Drosophila melanogaster CT19169 GH09241p

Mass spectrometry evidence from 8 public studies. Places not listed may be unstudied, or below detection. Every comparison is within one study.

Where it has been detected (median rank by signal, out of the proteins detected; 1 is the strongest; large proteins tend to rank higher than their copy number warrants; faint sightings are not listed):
  midgut — rank 550 of 2400 (1 study)
  prepupa — rank 1900 of 6900 (1 study)
  whole body — rank 1500 of 4300 (2 studies, 1200 to 1800)
  head — rank 1700 of 5300 (3 studies, 1100 to 1800)
  larva — rank 2200 of 5100 (2 studies, 1800 to 2500)

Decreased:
  dissected guts of adult female Drosophila melanogaster | P. entomophila infection (16 h) vs uninfected | 2× (n=5)